## SULF2 (Extracellular sulfatase Sulf-2) in Homo sapiens

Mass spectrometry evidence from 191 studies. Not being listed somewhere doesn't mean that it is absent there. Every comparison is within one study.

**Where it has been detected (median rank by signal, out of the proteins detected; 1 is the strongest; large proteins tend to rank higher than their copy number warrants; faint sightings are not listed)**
* urine [#94 of 990 (12 studies, middle half 76 to 120)]
* blood outgrowth endothelial cells [#540 of 8300 (1 study)]
* cardiac endothelial cells [#580 of 8400 (1 study)]
* NP/inner annulus fibrosus [#240 of 990 (1 study)]
* cerebrospinal fluid [#320 of 740 (12 studies, middle half 240 to 360)]
* liver endothelial cells [#1200 of 8400 (1 study)]
* midbrain organoids [#1100 of 6300 (1 study)]
* DKFZ-BT40 cells [#1000 of 5600 (1 study)]
* DKFZ-BT66 cells [#1200 of 5700 (1 study)]
* vitreous humor [#410 of 600 (2 studies, 360 to 450)]
* aqueous humor [#450 of 700 (3 studies, 400 to 630)]
* endothelial colony forming cells [#1600 of 8300 (1 study)]
* lung endothelial cells [#1800 of 8500 (1 study)]
* iPSC-derived astrocytes [#1700 of 6800 (3 studies, 920 to 2900)]
* kidney endothelial cells [#2000 of 8500 (1 study)]
* SW1990 cells [#1800 of 7000 (1 study)]
* iPSC-derived neural cells [#2000 of 8300 (1 study)]
* KM12SM cells [#1800 of 6700 (1 study)]
* tear fluid [#1300 of 3000 (3 studies, 960 to 1600)]
* brain endothelial cells [#2300 of 8500 (1 study)]
* N/TERT-1 keratinocytes [#2100 of 6900 (1 study)]
* cortical organoids [#1800 of 4900 (1 study)]
* brainstem organoids [#1400 of 3000 (1 study)]
* aortic endothelial cells [#2100 of 6100 (2 studies, 1700 to 2400)]
* HBEC3-KT cells [#1900 of 4600 (1 study)]
* KM12C cells [#2300 of 6800 (1 study)]
* endothelial cells [#1900 of 4300 (1 study)]
* iPSC-derived macrophages [#2800 of 9100 (1 study)]
* iPSC-derived neurons [#2700 of 8100 (3 studies, 750 to 5600)]
* AsPC-1 cells [#2500 of 6700 (1 study)]
* epidermis of skin equivalent [#1800 of 3700 (1 study)]
* MCF7 cells [#2700 of 6900 (15 studies, middle half 2400 to 4000)]
* brain organoids (Homo sapiens with Oropouche virus) [#2300 of 5200 (1 study)]
* cardiac organoids [#2400 of 5200 (2 studies, 2200 to 2600)]
* internal thoracic artery endothelial cells [#1800 of 3000 (1 study)]
* induced hepatocytes [#2600 of 5900 (1 study)]
* HaCaT cells (Homo sapiens with Human alphaherpesvirus 1) [#2600 of 5800 (1 study)]
* PC-3 cells [#2900 of 6900 (7 studies, 2600 to 3700)]
* HaCaT cells [#2700 of 5800 (1 study)]
* coronary artery endothelial cells [#2000 of 3100 (1 study)]
* dermal microvascular endothelial cells [#3000 of 6500 (1 study)]
* iPSC-derived midbrain progenitor cells [#3100 of 6700 (1 study)]
* organotypic epidermis [#3100 of 6700 (1 study)]
* renal proximal tubular epithelial cells [#3300 of 7500 (1 study)]
* neutrophils [#2800 of 5000 (1 study)]
* hESC-derived organoids [#3300 of 7200 (1 study)]
* HT-29 cells [#4000 of 9100 (3 studies, 2000 to 6600)]
* urothelial cells [#3700 of 7500 (1 study)]
* iPSC-derived midbrain dopaminergic neurons [#3500 of 6800 (2 studies, 2500 to 4600)]
* induced neurons [#3700 of 7600 (3 studies, 2600 to 4800)]
* renal proximal tubular epithelial cells (Homo sapiens with BK polyomavirus) [#3700 of 7500 (1 study)]
* urothelial cells (Homo sapiens with BK polyomavirus) [#3800 of 7500 (1 study)]
* DAOY cells [#3800 of 7000 (1 study)]
* Huh7 cells (Homo sapiens with Severe acute respiratory syndrome coronavirus 2) [#2900 of 4200 (1 study)]
* HUVEC [#4300 of 8900 (2 studies, 2400 to 6100)]
* liver spheroids [#3600 of 5900 (1 study)]
* craniopharyngioma [#3400 of 5300 (1 study)]
* iPSC-derived cortical neurons [#3200 of 4600 (1 study)]
* dermal lymphatic endothelial cells [#3200 of 4600 (1 study)]
* cerebral organoids [#3900 of 6800 (3 studies, 3500 to 4100)]
* KM12 cells [#3600 of 5500 (2 studies, 2800 to 4300)]
* BT-549 cells [#4100 of 7200 (2 studies, 3800 to 4400)]
* liver sinusoidal endothelial cells [#4100 of 6800 (1 study)]
* intestinal epithelial cell monolayers [#3700 of 5500 (1 study)]
* MM.1S cells [#4200 of 7000 (3 studies, 3100 to 4500)]
* EBC-1 cells [#4300 of 7100 (1 study)]
* MCF7 and T47D cells [#4500 of 7400 (1 study)]
* iPSC-derived cardiomyocytes [#5500 of 11000 (1 study)]
* HepG2 cells [#4600 of 7700 (4 studies, 3400 to 5200)]
* kidney tubular epithelial cells [#5100 of 9200 (1 study)]
* colon organoids [#4400 of 6800 (1 study)]
* lentoid bodies [#5000 of 8700 (1 study)]
* NCI-H929 cells [#5000 of 8500 (1 study)]
* placenta barrier model [#4500 of 7000 (1 study)]
* MDA-MB-231 cells [#4600 of 7000 (1 study)]
* BT-20 cells [#5100 of 8100 (1 study)]
* SW480 cells [#5200 of 8000 (2 studies, 4500 to 5900)]
* A375 cells [#5200 of 7900 (2 studies, 4600 to 5700)]
* GAMG cells [#5100 of 7400 (1 study)]
* Calu-3 cells (Homo sapiens with Severe acute respiratory syndrome coronavirus 2) [#5100 of 7400 (1 study)]
* head and neck squamous cell carcinoma tumor [#5700 of 9200 (1 study)]
* Huh7 cells [#6200 of 11000 (1 study)]
* SH-SY5Y cells [#5600 of 8700 (1 study)]
* embryoid bodies [#5900 of 9500 (1 study)]
* JJN-3 cells [#5700 of 8400 (1 study)]
* induced pluripotent stem cells [#6000 of 9600 (1 study)]
* Flp-In T-REx 293 cells [#5600 of 8300 (1 study)]
* iPSC-derived dopaminergic neurons [#5900 of 8800 (1 study)]
* MDA-MB-468 cells [#6800 of 11000 (1 study)]
* HEK293 cells [#6700 of 9800 (2 studies, 5700 to 7600)]
* LS180 cells [#7500 of 11000 (1 study)]

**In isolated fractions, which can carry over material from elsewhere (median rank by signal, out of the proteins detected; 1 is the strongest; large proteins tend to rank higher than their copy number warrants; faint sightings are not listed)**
* L363 cells, cell surface [#49 of 3000 (1 study)]
* HBEC34-KT cells, culture medium [#69 of 5000 (1 study)]
* MCF-7 cells, extracellular vesicles [#160 of 2100 (3 studies, 64 to 580)]
* UM-UC-3 cells, extracellular matrix [#100 of 650 (1 study)]
* iPSC-derived astrocytes, culture medium [#240 of 3100 (1 study)]
* KM12L4a cells, culture medium [#240 of 2700 (1 study)]
* colorectal cancer organoids, culture medium [#300 of 3700 (1 study)]
* Kelly cells, culture medium [#140 of 690 (1 study)]
* AsPC-1 cells, culture medium [#220 of 1300 (1 study)]
* cerebrospinal fluid, extracellular vesicles [#230 of 1300 (1 study)]
* SUIT-2 cells, culture medium [#300 of 1900 (1 study)]
* NB-19 cells, culture medium [#190 of 750 (1 study)]
* HEK293T cells, SEC61b-positive ER membrane vesicles [#390 of 1700 (1 study)]
* keratinocytes, culture medium [#400 of 1400 (2 studies, 320 to 470)]
* nasal epithelial cells, mucus [#670 of 4000 (1 study)]
* HEK293 cells, culture medium [#550 of 2500 (1 study)]
* kidney organoids, extracellular matrix [#680 of 3500 (1 study)]
* LAPC-4 cells, extracellular vesicles [#940 of 5600 (1 study)]
* iPSC-derived motor neurons, synaptosomes [#760 of 3300 (1 study)]
* iPSC-derived astrocytes, extracellular vesicles [#810 of 3600 (1 study)]
* bronchial epithelial cells, mucus [#890 of 4000 (1 study)]
* BxPC-3 cells, culture medium [#740 of 2600 (1 study)]
* iPSC-derived astrocytes, extracellular vesicles (Homo sapiens with JC polyomavirus) [#910 of 3600 (1 study)]
* SW480 cells, culture medium [#1200 of 5100 (1 study)]
* glioblastoma cells, mitochondria-associated membranes [#1800 of 7500 (1 study)]

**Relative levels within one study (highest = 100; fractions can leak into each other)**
* pancreas cancer cell lines 100, stomach cancer cell lines 96, breast cancer cell lines 61, upper aerodigestive tract cancer cell lines 57, down to biliary tract cancer cell lines 14
* MCF7 cells 100, HCC1937 cells 47, HCC70 cells 44, HCC1954 cells 33, down to SK-BR-3 cells 17
* MCF7 cells 100, MDA-MB-157 cells 28, HCC1143 cells 20, SUM149PT cells 19, down to T47D cells 6
* HCC1937 cells 100, MDA-MB-468 cells 45, SUM185PE cells 40, HCC1599 cells 34, down to MDA-MB-231 cells 26
* cancer-associated fibroblasts culture medium 100, pancreatic cancer cell lines culture medium 75, colorectal cancer cell lines culture medium 58, lung cancer cell lines culture medium 37
* SW1990 cells 100, AsPC-1 cells 64, PANC-1 cells 2, Panc 10.05 cells 2, down to MIA PaCa-2 cells 1
* fractions of HEK293T cells: REEP5-positive ER membrane vesicles 100, microsomes 28, whole 14
* fractions of HEK293T cells: SEC61b-positive ER membrane vesicles 100, microsomes 31, whole 12

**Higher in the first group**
* human A549 lung carcinoma cells (lysate) | actinomycin D + nutlin-3a vs untreated | 2.4× (n=3)
* human acute myeloid leukaemia cells | TGS1 knockdown vs control shRNA | 4.1× (n=3)
* albumin-depleted amniotic fluid from pregnant women | about 31-33 weeks vs about 20 weeks of gestation | 3.4× (n=7)
* human Calu-3 lung adenocarcinoma cells | alpha variant SARS-CoV-2 (7 days) vs not infected | 1.3× (n=3)
* extracellular vesicles isolated from the interstitium of human colon tissue | colon tumour vs non-tumour mucosa | 9.2× (n=10)
* 10-week cortical organoids differentiated from human induced pluripotent stem cells vs human induced pluripotent stem cells (UCLiOO017-A-1 line) | cortical organoids (IDMA medium) vs undifferentiated iPSCs | quantified only in IDMA organoid (n=3)
* human neural stem cells differentiated in culture for 14 days vs human neural stem cells in culture | 14 days of differentiation (PBS) vs undifferentiated | 1.7× (n=3)
* embryoid bodies differentiated from human HS980 embryonic stem cells vs human HS980 embryonic stem cells | embryoid body differentiation vs undifferentiated stem cells | 2.1× (n=3)
* human GSC456 glioblastoma stem cells | YRDC knockdown vs control knockdown, both in high threonine medium | 1.6× (n=4)
* human HEK293T cells | cPDS vs untreated | 3.3× (n=5)
* human HepG2 cells | simvastatin (25 µM, 48 h) vs vehicle control | 3.1× (n=3, technical repeats)
* human Huh7 hepatoma cells | 10 mM FAC with copper vs untreated | 1.6× (n=4)
* induced hepatocytes differentiated from human iPSCs in culture vs human induced pluripotent stem cells | induced hepatocytes vs iPSCs, both control | 6.2× (n=5)
* human hiPSC-derived Ngn2-induced neurons vs human hiPSCs | Ngn2-induced neurons (18 days) vs hiPSCs | 16× (n=2)
* human iPSC-derived NGN2-induced glutamatergic neurons | differentiation time point 10 vs time point 1 | 27× (n=2)
* H9 human embryonic stem cells differentiating into induced neurons by NGN2 induction | day 2 vs day 0 of neuronal differentiation | 1.9× (n=2)
* H9 human embryonic stem cells differentiating into induced neurons by NGN2 induction | day 4 vs day 0 of neuronal differentiation | 5.9× (n=2)
* H9 human embryonic stem cells differentiating into induced neurons by NGN2 induction | day 6 vs day 0 of neuronal differentiation | 4.9× (n=2)
* H9 human embryonic stem cells differentiating into induced neurons by NGN2 induction | day 8 vs day 0 of neuronal differentiation | 3.3× (n=2); this study has 5 more such comparisons
* human iPSC-derived cells carrying doxycycline-inducible NGN2, cultured feeder-free | day 7 of neuronal induction vs undifferentiated iPSCs | 5.6× (n=3)
* human iPSC-derived cells carrying doxycycline-inducible NGN2, cultured feeder-free | day 14 of neuronal induction vs undifferentiated iPSCs | 4.1× (n=3)
* human iPSC-derived endothelial cells vs human induced pluripotent stem cells | iPSC-derived endothelial cells (day 21) vs undifferentiated iPSCs | quantified only in iEC (n=3)
* human KOLF2.1J iPSCs differentiated into neurons in culture | day 3 of neuronal differentiation vs undifferentiated iPSCs | 2.4× (n=5)
* human KOLF2.1J iPSCs differentiated into neurons in culture | day 7 of neuronal differentiation vs undifferentiated iPSCs | 11× (n=5)
* human KOLF2.1J iPSCs differentiated into neurons in culture | day 10 of neuronal differentiation vs undifferentiated iPSCs | 7.5× (n=5)
* human KOLF2.1J iPSCs differentiated into neurons in culture | day 14 of neuronal differentiation vs undifferentiated iPSCs | 8.7× (n=5); this study has 2 more such comparisons
* human Ff-I01 iPSCs differentiated into hepatocyte-like cells in 2D culture | day 4 of differentiation vs day 0 iPSCs | 2.2× (n=2)
* human Ff-I01 iPSCs differentiated into hepatocyte-like cells in 2D culture | day 7 of differentiation vs day 0 iPSCs | 3.3× (n=3)
* human Ff-I01 iPSCs differentiated into hepatocyte-like cells in 2D culture | day 9 of differentiation vs day 0 iPSCs | 5× (n=3)
* human Ff-I01 iPSCs differentiated into hepatocyte-like cells in 2D culture | day 11 of differentiation vs day 0 iPSCs | 9.4× (n=3); this study has 2 more such comparisons
* early-stage non-small cell lung cancer tumours | squamous cell carcinoma vs adenocarcinoma | 1.6× (n=32)
* human MCF-7 breast cancer cells FACS-sorted from 3D spheroids | co-culture with neural progenitor cells vs spheroids alone | 1.4× (n=4)
* human MM.1S multiple myeloma cells | YKL-06-102 (24 h) vs DMSO | 1.4× (n=2)
* human NB1 neuroblastoma cells | ALKAL2 with lorlatinib vs ALKAL2 alone, 24 h | 1.7× (n=2)
* conditioned medium of human pancreatic stellate cells | crenolanib vs PDGFB | 2.6× (n=3)
* human PC3 prostate cancer cells vs human RWPE-1 benign prostate epithelial cells | PC3 prostate cancer cells vs benign RWPE-1 cells, both in MEM | 2.8× (n=3)
* human ReNcell neural stem cells differentiated into neurons | day 3 vs day 0 of neuronal induction, 2D culture | 1.5× (n=2)
* human ReNcell neural stem cells differentiated into neurons | day 3 vs day 0 of neuronal induction, 3D culture | 1.5× (n=2)
* human ReNcell neural stem cells differentiated into neurons | day 18 vs day 0 of neuronal induction, 3D culture | 1.5× (n=2)
* human RWPE-1 benign prostate epithelial cells | KSFM vs MEM culture medium in RWPE-1 cells | 3.2× (n=3)
* human SH-SY5Y neuroblastoma cells | differentiation for 10 days vs undifferentiated, wild type | quantified only in WT differentiated 10 (n=3)

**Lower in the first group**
* human 22Rv1 prostate cancer cells vs human RWPE-1 benign prostate epithelial cells | 22Rv1 prostate cancer cells vs benign RWPE-1 cells, both in MEM | quantified only in RWPE-1 MEM (n=3)
* human A549 cells | influenza A virus infection (18 h) vs mock | quantified only in mock (n=3)
* brain organoids derived from human induced pluripotent stem cells | prototypic OROV BeAn infection vs mock | 9.5× (n=3)
* brain organoids derived from human induced pluripotent stem cells | novel reassortant OROV infection vs mock | 4.3× (n=3)
* human HEK cells with inducible His-tagged SPG7 | doxycycline-induced SPG7 E409Q vs uninduced (DMSO) | 1.5× (n=5)
* culture medium of differentiated human HepaRG cells | 5 µM tebufenpyrad (24 h) vs DMSO solvent control | 6× (n=3)
* culture medium of differentiated human HepaRG cells | 10 µM tebufenpyrad (24 h) vs DMSO solvent control | 5× (n=3)
* human HepG2 hepatoma cells | diclofenac plus interleukin-6 vs interleukin-6 alone | 1.5× (n=3)
* human HepG2 hepatoma cells | diclofenac vs DMSO vehicle | 1.5× (n=3)
* human embryonic stem cell-derived skeletal muscle myotubes (GENEA016 line) differentiated in culture | testosterone, follistatin and myokine cocktail combined vs untreated | 2.4× (n=3)
* human embryonic stem cell-derived skeletal muscle myotubes (GENEA016 line) differentiated in culture | follistatin vs untreated | 2.9× (n=3)
* cell surface glycoproteins captured from human L363 multiple myeloma cells | bortezomib-resistant vs parental | 4.4× (n=2)
* human LNCaP prostate cancer cells vs human RWPE-1 benign prostate epithelial cells | LNCaP prostate cancer cells vs benign RWPE-1 cells, both in MEM | quantified only in RWPE-1 MEM (n=3)
* human MCF7 breast cancer cells | STARD7 shRNA knockdown vs control shRNA | 1.7× (n=3)
* human MCF7 breast cancer cells | tamoxifen-resistant (TAMR) vs parental, both serum-starved and unstimulated | 2.7× (n=3)
* human MCF7 breast cancer cells | long-term estrogen-deprived (LTED) cells in their own estrogen-free medium vs parental cells in normal medium | 1.7× (n=3)
* human MCF7 breast cancer cells | tamoxifen-resistant (TAMR) cells with 4-hydroxytamoxifen vs parental cells in normal medium | 2.1× (n=3)
* human NB1 neuroblastoma cells | ALKAL2 (24 h) vs untreated | 1.6× (n=2)
* human PaTu-8902 pancreatic cancer cells | 5 uM brequinar (7 days) vs DMSO | 1.6× (n=3)
* human PC3 cells | compound T (48 h) vs DMSO | 2.9× (n=3)
* human induced pluripotent stem cell-derived retinal pigment epithelium monolayers | 12 h after enzymatic dissociation vs undissociated monolayer | 1.4× (n=3)
* intact dorsal forebrain-enriched telencephalic organoids grown from human H9 embryonic stem cells | day 60 vs day 40 | 1.8× (n=3)
* human U251 glioblastoma cells under continuous temozolomide treatment | temozolomide for 3 days vs untreated | 1.6× (n=5)

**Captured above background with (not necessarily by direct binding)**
* anti-HA pull-downs from human A549 cells constitutively expressing HA-tagged proteins | HA-calnexin pull-down vs HA tag alone, mock-infected | 48× (n=4)
* avidin pull-downs from cultured human epithelial cells surface-labelled on ice | furan-biotin BF6 with NBS oxidation vs DMSO only | quantified only in BF6 + NBS (n=3)
* anti-FLAG pull-downs from human Flp-In T-REx HEK293 cells inducibly expressing V5-FLAG-tagged GCase or empty vector | E326K GCase pull-down vs empty vector control | 3.6× (n=2)
* streptavidin pull-downs of biotinylated proteins from human MRC-5/hTERT lung fibroblasts expressing TurboID fusions | IFNAR1-TurboID vs Lyn11-GFP-TurboID, no IFN-α2 | quantified only in IFNAR1 0 min (n=2)

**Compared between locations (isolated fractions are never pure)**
* Homo sapiens | blood outgrowth endothelial cells vs umbilical vein endothelial cells, both untreated | 6× higher (n=3)
* Homo sapiens culture medium | CAF secretome vs colorectal cancer cell secretome | 2× higher (n=9)
* Homo sapiens cerebrospinal fluid | extracellular vesicles vs input CSF | 3.3× higher (n=2, technical repeats)
* human HEK293T cells expressing cleavable epitope-tagged REEP5 | microsomes vs cell lysate | 1.9× higher (n=3)
* human HEK293T cells expressing cleavable epitope-tagged SEC61b | microsomes vs cell lysate | 2.3× higher (n=3)

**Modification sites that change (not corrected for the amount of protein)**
* S838 phosphorylation (Q8IWU5): differentiated human SGBS adipocytes at day 12 | 2 µM rosiglitazone vs solvent control | quantified only in solvent (n=4)